SUGP2 – SURP and G-patch domain containing 2, Chlorocebus sabaeus [A0A0D9QYV5]

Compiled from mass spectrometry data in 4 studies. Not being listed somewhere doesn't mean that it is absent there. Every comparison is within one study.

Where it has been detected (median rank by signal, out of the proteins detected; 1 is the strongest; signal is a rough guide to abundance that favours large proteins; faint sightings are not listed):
• Vero E6 cells — rank 1200 of 5100 (2 studies, 1100 to 1200)
• Vero E6 cells (Chlorocebus sabaeus with Severe acute respiratory syndrome coronavirus 2) — rank 1100 of 4400 (3 studies, 460 to 1800)
• COS-7 cells — rank 2200 of 7900 (1 study)